# Male Drosophila melanogaster gut proteome 16 h after oral Pseudomonas entomophila infection versus sucrose-fed controls (rows 1–291 of 1457)

Adult male fruit flies were fed either the insect pathogen Pseudomonas entomophila or sucrose alone, and whole guts were dissected 16 hours later, with 30 guts pooled per sample. Males usually clear this bacterium from the gut through peristalsis and survive, helped by a strong antioxidant defence.

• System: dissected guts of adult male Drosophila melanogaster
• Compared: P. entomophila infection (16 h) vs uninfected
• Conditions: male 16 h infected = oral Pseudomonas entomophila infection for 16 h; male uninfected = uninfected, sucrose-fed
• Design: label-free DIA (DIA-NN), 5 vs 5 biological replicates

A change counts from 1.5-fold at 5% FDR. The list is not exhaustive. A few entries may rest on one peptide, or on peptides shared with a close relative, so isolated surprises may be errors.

Of 4906 proteins tested, 822 were higher and 635 lower in “male 16 h infected” than in “male uninfected”.

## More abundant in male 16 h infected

| gene | protein name | matched species | factor | consistent replicates |
| --- | --- | --- | --- | --- |
| rplJ | Large ribosomal subunit protein uL10 | Pseudomonas entomophila | 7.7x | 5/5 |
| rpsQ | Small ribosomal subunit protein uS17 | Pseudomonas entomophila | 7.3x | 5/5 |
| Dmel\CG12896 | 1-Cys peroxiredoxin | Drosophila melanogaster | 7.2x | 5/5 |
| fon | Fondue, isoform B | Drosophila melanogaster | 5.9x | 5/5 |
| Dmel\CG1246 | RE02644p | Drosophila melanogaster | 5.7x | 5/5 |
| Act5C | Actin-5C | Drosophila melanogaster | 5x | 5/5 |
| Prx2540-2 | Peroxiredoxin 2540-2 | Drosophila melanogaster | 4.8x | 5/5 |
| Chchd2 | Coiled-coil-helix-coiled-coil-helix domain containing 2, isoform A | Drosophila melanogaster | 4.8x | 5/5 |
| PGRP-SB1 | Peptidoglycan-recognition protein SB1 | Drosophila melanogaster | 4.6x | 5/5 |
| CSN5 | COP9 signalosome complex subunit 5 | Drosophila melanogaster | 4.4x | 5/5 |
| Dmel\CG4390 | S-formylglutathione hydrolase | Drosophila melanogaster | 4.4x | 5/5 |
| Dmel\CG17834 | FI04485p | Drosophila melanogaster | 4.3x | 4/4 |
| Dmel\CG7182 | LD21269p | Drosophila melanogaster | 4.2x | 5/5 |
| AANATL5 | Arylalkylamine N-acetyltransferase-like 5 | Drosophila melanogaster | 4.2x | 5/5 |
| Pdp | GM14286p | Drosophila melanogaster | 4.2x | 5/5 |
| betaTub97EF | Tubulin beta chain | Drosophila melanogaster | 4.2x | 5/5 |
| eIF3f1 | Eukaryotic translation initiation factor 3 subunit F-1 | Drosophila melanogaster | 4.1x | 5/5 |
| UQCR-C1 | Mitochondrial-processing peptidase subunit beta | Drosophila melanogaster | 4x | 5/5 |
| betaTub56D | Tubulin beta-1 chain | Drosophila melanogaster | 3.9x | 5/5 |
| anon-WO0118547.367 | 3-oxoacyl-[acyl-carrier-protein] synthase | Drosophila melanogaster | 3.8x | 5/5 |
| CG30010 | UPF0598 protein CG30010 | Drosophila melanogaster | 3.8x | 5/5 |
| cact | NF-kappa-B inhibitor cactus | Drosophila melanogaster | 3.7x | 5/5 |
| Dbct | Dihydrolipoamide acetyltransferase component of pyruvate dehydrogenase complex | Drosophila melanogaster | 3.5x | 5/5 |
| Dmel\CG11891 | AT27361p | Drosophila melanogaster | 3.5x | 5/5 |
| Dmel\CG31087 | Uncharacterized protein, isoform A | Drosophila melanogaster | 3.5x | 5/5 |
| CG13657 | IP12282p | Drosophila melanogaster | 3.5x | 5/5 |
| Dmel\CG2065 | NADP-retinol dehydrogenase | Drosophila melanogaster | 3.4x | 5/5 |
| pnp | Polyribonucleotide nucleotidyltransferase | Pseudomonas entomophila | 3.4x | 5/5 |
| mRpS34 | Mitochondrial ribosomal protein S34 | Drosophila melanogaster | 3.4x | 5/5 |
| Dmel\CG8728 | Mitochondrial-processing peptidase subunit alpha | Drosophila melanogaster | 3.4x | 5/5 |
| Cs1 | Probable citrate synthase, mitochondrial | Drosophila melanogaster | 3.3x | 5/5 |
| Coq3 | Ubiquinone biosynthesis O-methyltransferase, mitochondrial | Drosophila melanogaster | 3.3x | 4/4 |
| Gs2 | Glutamine synthetase 2 cytoplasmic | Drosophila melanogaster | 3.2x | 5/5 |
| vas/bel | ATP-dependent RNA helicase vasa | Drosophila melanogaster | 3.2x | 5/5 |
| Etf-QO | Electron transfer flavoprotein-ubiquinone oxidoreductase | Drosophila melanogaster | 3.1x | 5/5 |
| Men-b | Malic enzyme | Drosophila melanogaster | 3.1x | 5/5 |
| p38a | Mitogen-activated protein kinase p38a | Drosophila melanogaster | 3.1x | 5/5 |
| gw | Protein Gawky | Drosophila melanogaster | 3.1x | 5/5 |
| Act42A/Act79B/Act5C/… | Actin-42A | Drosophila melanogaster | 3x | 5/5 |
| CG11005 | LD44221p | Drosophila melanogaster | 3x | 5/5 |
| mRpS2 | Mitochondrial ribosomal protein S2 | Drosophila melanogaster | 3x | 5/5 |
| Hsc70-4 | Heat shock 70 kDa protein cognate 4 | Drosophila melanogaster | 3x | 5/5 |
| CG17926 | Uncharacterized protein, isoform H | Drosophila melanogaster | 3x | 5/5 |
| CG17896 | Probable methylmalonate-semialdehyde/malonate-semialdehyde dehydrogenase [acylating], mitochondrial | Drosophila melanogaster | 3x | 5/5 |
| brun | Protein brunelleschi | Drosophila melanogaster | 3x | 5/5 |
| gshA | Glutamate--cysteine ligase | Pseudomonas entomophila | 3x | 4/4 |
| Prosap | LD13733p | Drosophila melanogaster | 3x | 4/4 |
| enc | Protein encore | Drosophila melanogaster | 3x | 5/5 |
| Atat | Alpha-tubulin N-acetyltransferase 1 | Drosophila melanogaster | 2.9x | 5/5 |
| Dmel\CG6067 | Peptidase S1 domain-containing protein | Drosophila melanogaster | 2.9x | 5/5 |
| Dmel\CG3746 | GEO07911p1 | Drosophila melanogaster | 2.9x | 5/5 |
| Uba3 | Nedd8-activating enzyme E1 catalytic subunit | Drosophila melanogaster | 2.9x | 5/5 |
| RanGAP | Ran GTPase-activating protein | Drosophila melanogaster | 2.9x | 5/5 |
| PF1 | PHD finger protein 12 | Drosophila melanogaster | 2.8x | 5/5 |
| Rrp40 | Exosome complex component RRP40 | Drosophila melanogaster | 2.8x | 5/5 |
| Cdk7 | Cyclin-dependent kinase 7 | Drosophila melanogaster | 2.8x | 5/5 |
| Dmel\CG3663 | Isochorismatase domain-containing protein 1 | Drosophila melanogaster | 2.8x | 5/5 |
| Dmel\CG11241 | Alanine--glyoxylate aminotransferase 2, mitochondrial | Drosophila melanogaster | 2.8x | 5/5 |
| Hsp68/Hsc70-2/Hsc70-4/… | Heat shock protein 68 | Drosophila melanogaster | 2.8x | 5/5 |
| crp | Activator protein 4 | Drosophila melanogaster | 2.8x | 5/5 |
| by | Blistery, isoform A | Drosophila melanogaster | 2.8x | 5/5 |
| Dmel\CG1236 | Glyoxylate reductase/hydroxypyruvate reductase | Drosophila melanogaster | 2.7x | 5/5 |
| anon-WO0153538.36 | Acetyl-CoA hydrolase | Drosophila melanogaster | 2.7x | 5/5 |
| mRpL50 | 39S ribosomal protein L50, mitochondrial | Drosophila melanogaster | 2.7x | 5/5 |
| Urod | Uroporphyrinogen decarboxylase | Drosophila melanogaster | 2.7x | 5/5 |
| Dmel\CG11920 | FI08810p | Drosophila melanogaster | 2.7x | 5/5 |
| Scsalpha1 | Succinate--CoA ligase [ADP/GDP-forming] subunit alpha, mitochondrial | Drosophila melanogaster | 2.7x | 5/5 |
| BuGZ | Bub3 interacting GLEBS and zinc finger domain protein, isoform F | Drosophila melanogaster | 2.7x | 5/5 |
| Acsf2 | Medium-chain acyl-CoA ligase ACSF2, mitochondrial | Drosophila melanogaster | 2.7x | 5/5 |
| RtGEF | Rho-type guanine nucleotide exchange factor, isoform F | Drosophila melanogaster | 2.7x | 5/5 |
| betaTub60D/betaTub85D/betaTub56D | Tubulin beta-3 chain | Drosophila melanogaster | 2.7x | 5/5 |
| M7BP | Myosin-7a binding protein, isoform M | Drosophila melanogaster | 2.7x | 5/5 |
| Dmel\CG7632 | SD17025p | Drosophila melanogaster | 2.7x | 5/5 |

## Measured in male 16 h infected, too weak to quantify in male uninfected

| symbol | protein name | matched species | replicates detected |
| --- | --- | --- | --- |
| Dmel\CG3868 | Uncharacterized protein | Drosophila melanogaster | 5/5 |
| rplR | Large ribosomal subunit protein uL18 | Pseudomonas entomophila | 5/5 |
| rplP | Large ribosomal subunit protein uL16 | Pseudomonas entomophila | 5/5 |
| rplV | Large ribosomal subunit protein uL22 | Pseudomonas entomophila | 5/5 |
| rplB | Large ribosomal subunit protein uL2 | Pseudomonas entomophila | 5/5 |
| efp | Elongation factor P | Pseudomonas entomophila | 5/5 |
| rplT | Large ribosomal subunit protein bL20 | Pseudomonas entomophila | 5/5 |
| ndk | Nucleoside diphosphate kinase | Pseudomonas entomophila | 5/5 |
| rpsM | Small ribosomal subunit protein uS13 | Pseudomonas entomophila | 5/5 |
| rpsU | Small ribosomal subunit protein bS21 | Pseudomonas entomophila | 5/5 |
| rplW | Large ribosomal subunit protein uL23 | Pseudomonas entomophila | 5/5 |
| ilvC | Ketol-acid reductoisomerase (NADP(+)) | Pseudomonas entomophila | 5/5 |
| guaA | GMP synthase [glutamine-hydrolyzing] | Pseudomonas entomophila | 5/5 |
| rplN | Large ribosomal subunit protein uL14 | Pseudomonas entomophila | 5/5 |
| rpsT | Small ribosomal subunit protein bS20 | Pseudomonas entomophila | 5/5 |
| rpsP | Small ribosomal subunit protein bS16 | Pseudomonas entomophila | 5/5 |
| rpsR | Small ribosomal subunit protein bS18 | Pseudomonas entomophila | 5/5 |
| rplQ | Large ribosomal subunit protein bL17 | Pseudomonas entomophila | 5/5 |
| rplS | Large ribosomal subunit protein bL19 | Pseudomonas entomophila | 5/5 |
| rpsO | Small ribosomal subunit protein uS15 | Pseudomonas entomophila | 5/5 |
| rplM | Large ribosomal subunit protein uL13 | Pseudomonas entomophila | 5/5 |
| PSEEN4469 | Nucleotide-binding protein PSEEN4469 | Pseudomonas entomophila | 5/5 |
| rplK | Large ribosomal subunit protein uL11 | Pseudomonas entomophila | 5/5 |
| rpmI | Large ribosomal subunit protein bL35 | Pseudomonas entomophila | 5/5 |
| infB | Translation initiation factor IF-2 | Pseudomonas entomophila | 5/5 |
| atpA | ATP synthase subunit alpha | Pseudomonas entomophila | 5/5 |
| Catsup | Protein catecholamines up | Drosophila melanogaster | 5/5 |
| Rich | Guanine nucleotide exchange factor subunit Rich | Drosophila melanogaster | 5/5 |
| ahcY | Adenosylhomocysteinase | Pseudomonas entomophila | 5/5 |
| tig | Trigger factor | Pseudomonas entomophila | 5/5 |
| tal | Transaldolase | Pseudomonas entomophila | 5/5 |
| rplD | Large ribosomal subunit protein uL4 | Pseudomonas entomophila | 5/5 |
| pgk | Phosphoglycerate kinase | Pseudomonas entomophila | 5/5 |
| dapB | 4-hydroxy-tetrahydrodipicolinate reductase | Pseudomonas entomophila | 5/5 |
| rpoA | DNA-directed RNA polymerase subunit alpha | Pseudomonas entomophila | 5/5 |
| fadB | Fatty acid oxidation complex subunit alpha | Pseudomonas entomophila | 5/5 |
| rpsJ | Small ribosomal subunit protein uS10 | Pseudomonas entomophila | 5/5 |
| adk | Adenylate kinase | Pseudomonas entomophila | 5/5 |
| der | GTPase Der | Pseudomonas entomophila | 5/5 |
| purA | Adenylosuccinate synthetase | Pseudomonas entomophila | 5/5 |
| fabA | 3-hydroxydecanoyl-[acyl-carrier-protein] dehydratase | Pseudomonas entomophila | 5/5 |
| eno | Enolase | Pseudomonas entomophila | 5/5 |
| rpoC | DNA-directed RNA polymerase subunit beta' | Pseudomonas entomophila | 5/5 |
| tolB | Tol-Pal system protein TolB | Pseudomonas entomophila | 5/5 |
| PSEEN3893 | Putative pterin-4-alpha-carbinolamine dehydratase | Pseudomonas entomophila | 5/5 |
| murA | UDP-N-acetylglucosamine 1-carboxyvinyltransferase | Pseudomonas entomophila | 5/5 |
| rplX | Large ribosomal subunit protein uL24 | Pseudomonas entomophila | 5/5 |
| hutU | Urocanate hydratase | Pseudomonas entomophila | 5/5 |
| pyrG | CTP synthase | Pseudomonas entomophila | 5/5 |
| glmM | Phosphoglucosamine mutase | Pseudomonas entomophila | 4/5 |
| rpsH | Small ribosomal subunit protein uS8 | Pseudomonas entomophila | 5/5 |
| ilvD | Dihydroxy-acid dehydratase | Pseudomonas entomophila | 5/5 |
| aspS | Aspartate--tRNA(Asp/Asn) ligase | Pseudomonas entomophila | 5/5 |
| infC | Translation initiation factor IF-3 | Pseudomonas entomophila | 5/5 |
| rpmA | Large ribosomal subunit protein bL27 | Pseudomonas entomophila | 5/5 |
| rdgC | Recombination-associated protein RdgC | Pseudomonas entomophila | 4/5 |
| hslU | ATP-dependent protease ATPase subunit HslU | Pseudomonas entomophila | 5/5 |
| leuS | Leucine--tRNA ligase | Pseudomonas entomophila | 5/5 |
| rplI | Large ribosomal subunit protein bL9 | Pseudomonas entomophila | 5/5 |
| Dmel\CG6184 | Uncharacterized protein, isoform F | Drosophila melanogaster | 4/5 |
| ribH | 6,7-dimethyl-8-ribityllumazine synthase | Pseudomonas entomophila | 5/5 |
| rpmF | Large ribosomal subunit protein bL32 | Pseudomonas entomophila | 5/5 |
| ddl | D-alanine--D-alanine ligase | Pseudomonas entomophila | 5/5 |
| frr | Ribosome-recycling factor | Pseudomonas entomophila | 5/5 |
| atpG | ATP synthase gamma chain | Pseudomonas entomophila | 5/5 |
| gltX | Glutamate--tRNA ligase | Pseudomonas entomophila | 4/5 |
| glpK | Glycerol kinase | Pseudomonas entomophila | 5/5 |
| zipA | Cell division protein ZipA | Pseudomonas entomophila | 5/5 |
| hisG | ATP phosphoribosyltransferase | Pseudomonas entomophila | 5/5 |
| PSEEN0423 | UPF0229 protein PSEEN0423 | Pseudomonas entomophila | 5/5 |
| CG6108 | Uncharacterized protein, isoform O | Drosophila melanogaster | 5/5 |
| purC | Phosphoribosylaminoimidazole-succinocarboxamide synthase | Pseudomonas entomophila | 5/5 |
| groES | Co-chaperonin GroES | Pseudomonas entomophila | 5/5 |

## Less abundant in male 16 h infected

| gene | name | factor | consistent replicates |
| --- | --- | --- | --- |
| Jon25Bi | Jonah 25Bi | 42x | 5/5 |
| alphaTry | Trypsin alpha | 32x | 5/5 |
| Jon65Aiv | Jonah 65Aiv | 31x | 5/5 |
| Dmel\CG10472 | RE65433p | 29x | 5/5 |
| betaTry | Trypsin beta | 28x | 5/5 |
| Jon65Aiii | Uncharacterized protein, isoform A | 23x | 5/5 |
| anon-WO0140519.63 | RH58587p | 23x | 5/5 |
| Jon44E | Jonah 44E, isoform A | 22x | 5/5 |
| gce | Germ cell-expressed bHLH-PAS, isoform C | 19x | 4/4 |
| epsilonTry | Trypsin epsilon | 18x | 3/3 |
| Alp10 | Alkaline phosphatase | 17x | 4/4 |
| Dmel\CG3739 | Serine protease K12H4.7 | 15x | 2/2 |
| lambdaTry | LambdaTry | 13x | 5/5 |
| Jon99Cii/Jon99Ciii | Serine protease 1 | 13x | 5/5 |
| CG17633 | Zinc carboxypeptidase A 1 | 12x | 2/2 |
| yip7 | Machete | 12x | 2/2 |
| zetaTry | Trypsin zeta | 11x | 5/5 |
| Dmel\CG13315 | GEO09635p1 | 10x | 5/5 |
| Dmel\CG5107 | GH01257p | 10x | 5/5 |
| Fer1HCH | Ferritin | 9.2x | 5/5 |
| anon-WO0140519.232 | Uncharacterized protein, isoform A | 8.3x | 2/2 |
| Mal-A4 | Alpha-glucosidase | 8.1x | 5/5 |
| Dmel\CG34026 | GEO11136p1 | 7.7x | 5/5 |
| Alp6 | Alkaline phosphatase | 7.5x | 5/5 |
| CDase | Neutral ceramidase | 7.5x | 5/5 |
| Dmel\CG18493 | Serine protease K12H4.7 | 7.3x | 5/5 |
| Dmel\CG16749 | RE08710p | 6.6x | 5/5 |
| Mal-A3 | Maltase A3 | 6.6x | 5/5 |
| Fer2LCH | Ferritin | 6.4x | 5/5 |
| Dmel\CG10911 | RE12410p | 6.3x | 5/5 |
| Dmel\CG18180 | Peptidase S1 domain-containing protein | 6.1x | 5/5 |
| Acp26Aa | Accessory gland-specific peptide 26Aa | 6x | 5/5 |
| Dmel\CG15255 | Metalloendopeptidase | 5.9x | 5/5 |
| Acp53C14a | ACP53C14A | 5.8x | 5/5 |
| Jon65Ai | Jonah 65Aii | 5.7x | 2/2 |
| Dmel\CG4653 | Peptidase S1 domain-containing protein | 5.7x | 5/5 |
| BP1077 | HDC03337 | 5.6x | 5/5 |
| lectin-30A | IP20609p | 5.6x | 5/5 |
| Dmel\CG18585 | Zinc carboxypeptidase A 1 | 5.6x | 5/5 |
| CG5329 | Uncharacterized protein | 5.6x | 2/2 |
| Dmel\CG9673 | trypsin | 5.5x | 5/5 |
| sphe | trypsin | 5.3x | 5/5 |
| Dmel\CG7025 | Peptidase_M14 domain-containing protein | 5.2x | 5/5 |
| Dmel\CG13492 | DUF753 domain-containing protein | 5.2x | 5/5 |
| Dmel\CG6283 | RE56633p | 5.2x | 2/2 |
| etaTry | Trypsin eta | 5.2x | 5/5 |
| Dmel\CG42564 | SCP domain-containing protein | 5.1x | 4/4 |
| Dmel\CG10116 | Lipase domain-containing protein | 5.1x | 5/5 |
| Dmel\CG8560 | GH20109p | 5.1x | 5/5 |
| BG:BACR44L22.2 | Metalloendopeptidase | 5.1x | 2/2 |
| Col4a1 | Collagen alpha-1(IV) chain | 5.1x | 5/5 |
| Mal-A2 | Maltase A2 | 4.9x | 5/5 |
| ClC-b | Chloride channel protein | 4.8x | 5/5 |
| Dmel\CG15170 | Uncharacterized protein, isoform A | 4.7x | 2/2 |
| Amy-p/Amy-d | Alpha-amylase A | 4.7x | 5/5 |
| lectin-29Ca | Lectin-29Ca | 4.7x | 5/5 |
| Alp5 | Alkaline phosphatase | 4.7x | 5/5 |
| trol | Terribly reduced optic lobes, isoform AT | 4.7x | 5/5 |
| BG:DS07851.4 | DUF3472 domain-containing protein | 4.6x | 5/5 |
| LManV | Alpha-mannosidase | 4.6x | 5/5 |
| CT22687 | FI17111p1 | 4.6x | 5/5 |
| SP | Accessory gland-specific peptide 70A | 4.5x | 3/3 |
| tobi | RE74917p | 4.4x | 5/5 |
| Dmel\CG9896 | RE45066p | 4.3x | 5/5 |
| crq | Protein croquemort | 4.3x | 5/5 |
| EG:34F3.5 | EG:34F3.5 protein | 4.2x | 2/2 |
| Dmel\CG33127 | IP10114p | 4.2x | 5/5 |
| Herp | Homocysteine-induced endoplasmic reticulum protein, isoform A | 4.2x | 2/2 |
| Dmel\CG11034 | Venom dipeptidyl peptidase 4 | 4.2x | 5/5 |
| CT14230 | DUF753 domain-containing protein | 4.2x | 5/5 |
| Mal-A8 | Alpha-glucosidase | 4.1x | 5/5 |
| Diedel3 | Diedel 3, isoform A | 4.1x | 5/5 |
| vkg | Viking, isoform A | 4x | 5/5 |

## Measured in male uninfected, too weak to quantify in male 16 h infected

| gene | protein name | replicates detected |
| --- | --- | --- |
| anon-38C.22 | Uncharacterized protein, isoform A | 5/5 |
| Dmel\CG33926 | Uncharacterized protein, isoform A | 5/5 |
| Bace | Beta-site APP-cleaving enzyme, isoform A | 5/5 |
| Jon25Biii | Jonah 25Biii | 5/5 |
| CG11673 | Uncharacterized protein | 5/5 |
| anon-WO0140519.73 | CG7953 protein | 5/5 |
| CT25774 | CG8997 protein | 5/5 |
| Dmel\CG9394 | Glycerophosphocholine phosphodiesterase | 5/5 |
| Dmel\CG6295 | RE23868p | 5/5 |
| Obp56f | IP02289p | 5/5 |
| Dmel\CG10073 | FXNA-like protease | 5/5 |
| BcDNA:LP05863 | LP05863p | 5/5 |
| Jon99Ci | Serine protease 3 | 5/5 |
| Dmel\CG7542 | AT07769p | 5/5 |
| Dmel\CG12963 | Uncharacterized protein, isoform G | 4/5 |
| CG16933 | Uncharacterized protein, isoform A | 4/5 |
| cad | Homeotic protein caudal | 5/5 |
| Dmel\CG17493 | Uncharacterized protein, isoform B | 4/5 |
| Dmel\CG17575 | Uncharacterized protein, isoform B | 4/5 |
| Dmel\CG6071 | Aminopeptidase N | 4/5 |
| Qsox3 | Sulfhydryl oxidase | 4/5 |
| Jon99Fi | Jonah 99Fi | 5/5 |
| anon-WO0118547.426 | LD38634p | 5/5 |
| Obp56e | GEO08224p1 | 4/5 |
| thetaTry | Trypsin theta | 5/5 |
| Dmel\CG14205 | NRF domain-containing protein | 5/5 |
| Ser8 | trypsin | 5/5 |
| fok | Fledgling of Klp38B, isoform A | 5/5 |
| Jon65Aii | Jonah 65Aii | 4/5 |
| LP05416 | CG7916 protein | 5/5 |
| Dmel\CG9997 | Uncharacterized protein, isoform A | 4/5 |
| Npc2d | Niemann-Pick type C-2d | 5/5 |
| DMG8-chr3R.40.015-MIP08885 | Uncharacterized protein, isoform D | 4/5 |
| Acp29AB | Accessory gland protein Acp29AB | 4/5 |
| Dmel\CG17192 | IP10831p | 5/5 |
| Sfp24F | Seminal fluid protein 24F | 4/5 |
| SP103 | Peptidase S1 domain-containing protein | 5/5 |
| Cln7 | Cln7, isoform A | 4/5 |
| Dmel\CG11112 | Uncharacterized protein | 4/5 |
| anon-WO0118547.80 | FI21342p1 | 4/5 |
| cue | Protein cueball | 5/5 |
| CG30041;CG30043 | FXNA-like protease | 5/5 |
| antr | Antares, isoform B | 4/5 |
| Hsp70Ab/Hsp70Aa | Major heat shock 70 kDa protein Ab | 5/5 |
| egh | Beta-1,4-mannosyltransferase egh | 4/5 |
| Tsp42Er | IP01817p | 4/5 |
| Dmel\CG32640 | J domain-containing protein | 5/5 |
| MIP08535 | SCP domain-containing protein | 4/5 |
| Chi | Chip, isoform B | 5/5 |
| Dmel\CG34033 | HDC05479 | 4/5 |
| Sfp65A | RT03039p | 5/5 |
| Dmel\CG1317 | RING-type E3 ubiquitin transferase | 4/5 |
| CG8745 | Alanine--glyoxylate aminotransferase 2-like | 5/5 |
| CT12789 | RE59221p | 4/5 |
| BcDNA:AT19802 | Uncharacterized protein | 4/5 |
| Rcd2 | RE54525p | 4/5 |
| SLC5A11 | GH19970p | 4/5 |
| AANATL7 | Arylalkylamine N-acetyltransferase-like 7, isoform A | 4/5 |
| Start1 | Steroidogenic acute regulatory protein-like | 5/5 |
| Dmel\CG3088 | GH14734p | 4/5 |
| MtnD | Metallothionein-4 | 5/5 |
| Zif | LD25151p | 4/5 |
| Acp63F | Accessory gland protein Acp63F | 4/5 |
| CT35580 | LD10349p | 4/5 |
| Dmel\CG10029 | MIP10555p | 4/5 |
| Dmel\CG30195 | GEO07239p1 | 4/5 |
| Chs2 | Chitin synthase | 4/5 |
| Dmel\CG6041 | LP11750p | 4/5 |
| Atet | ABC transporter expressed in trachea, isoform A | 5/5 |
| mthl10 | Probable G-protein coupled receptor Mth-like 10 | 5/5 |
| SREBP | LP12374p | 5/5 |
| RN-tre | Related to the N terminus of tre oncogene, isoform A | 4/5 |

Proteins detected only in infected guts include many P. entomophila ribosomal and metabolic proteins, so they reflect bacterial load and not host expression. Host peroxiredoxins, beta-tubulins, PGRP-SB1 and the Toll pathway inhibitor Cactus increase, while trypsins, Jonah proteases, alkaline phosphatases and ferritin decrease strongly.